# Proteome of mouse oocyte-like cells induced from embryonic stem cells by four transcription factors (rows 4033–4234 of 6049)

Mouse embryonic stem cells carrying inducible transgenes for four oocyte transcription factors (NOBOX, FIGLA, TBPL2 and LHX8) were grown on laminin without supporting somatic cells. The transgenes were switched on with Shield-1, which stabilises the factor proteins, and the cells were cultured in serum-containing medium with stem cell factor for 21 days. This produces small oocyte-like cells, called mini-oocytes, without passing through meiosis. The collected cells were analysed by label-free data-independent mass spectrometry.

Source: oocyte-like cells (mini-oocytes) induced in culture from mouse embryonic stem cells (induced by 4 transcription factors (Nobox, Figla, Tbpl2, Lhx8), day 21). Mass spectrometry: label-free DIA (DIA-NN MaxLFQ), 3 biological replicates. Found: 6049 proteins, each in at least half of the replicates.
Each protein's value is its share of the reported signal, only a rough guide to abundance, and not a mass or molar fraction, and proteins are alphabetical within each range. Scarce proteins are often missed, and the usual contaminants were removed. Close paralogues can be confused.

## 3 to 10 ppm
8030474K03Rik; Ablim3; Acad8; Acap3; Adissp; Ahctf1; Alg3; Amfr.
Ankhd1; Anxa3; Aptx; Arfgap3; Arfip2; Arhgap10; Arhgap26; Arhgap5.
Aspm; Atp5f1d; B4galnt3; Brsk2; Btf3l4; Cant1; Castor2; Ccdc47.
Cdk13; Cenpe; Cenpf; Cep170; Cfap418; Chml; Cldn4; Cnot8.
Cnp; Cntrob; Coro2b; Cpap; Cpt1a; Crybg1; Cstb; Ctdp1.
Dapk3; Dcun1d4; Dcun1d5; Ddx10; Dennd2b; Dhcr24; Dipk1b; Dmac2.
Dnah17; Dnajb1; Dnajc3; Ecsit; Eif2ak4; Eml1; Entpd1; Esf1.
Fam118b; Fam193b; Far1; Fastkd2; Fbxo7; Fbxw20; Fmo5; Frs2.
Fry; Gale; Galnt16; Gdap1; Gemin4; Gmeb1; Golga1; Gpx6.
Gzf1; Hk1; Igf1r; Igsf11; Ints11; Ints15; Ints7; Itgb2.
Jade3; Kbtbd11; Kdm5c; Khnyn; Kif13a; Kif3b; Lama5; Larp4.
Llgl2; Lman2l; Mapk9; Mfn2; Mrpl37; Mrpl44; Mta2; Mthfr.
Mtif2; Mtmr12; Mvb12b; Ndufaf1; Nfkb2; Ngrn; Niban2; Nkiras2.
Nqo1; Oas1d; Odc1; Ofd1; Orc1; Paat; Pacsin3; Parp12.
Pbrm1; Pdcd2; Pdlim1; Pdzd8; Pex10; Pigt; Pm20d1; Polg.
Ppm1b; Ppp1r12b; Ppp2r2d; Pramel29; Prex1; Ptpn12; Ptrh2; Pum3.
Purb; Pus7l; Qsox1; R3hdm1; Rad21; Rassf5; Rbm17; Rbm19.
Rcbtb2; Rcn2; Rflna; Riok1; Rmc1; Rmdn2; Rnf123; Rnpc3.
Rpgrip1l; Rps6kc1; Sec61a2; Senp3; Sephs2; Serinc1; Sesn2; Sgtb.
Sidt2; Slc12a6; Slc38a7; Slx9; Snx7; Spata2; Specc1l; Sqor.
Srgap1; Ssh3; Stk38l; Suds3; Sumf1; Supt3; Syt2; Sytl4.
Tab1; Taf9b; Tbc1d5; Tbrg4; Tcf25; Tgm2; Tktl1; Tmed1.
Tmem102; Tmem131l; Tpm2; Trabd; Traf6; Trappc2l; Trim26; Trip4.
Trmt2a; Tsc22d2; Tubgcp5; Txndc17; Txnl4a; Ubac1; Ube2j1; Ubqln1.
Urb1; Vhl; Vps13b; Wdr81; Wtap; Xpnpep3; Zc3h14; Zc3h3.
Znf148; Znf622.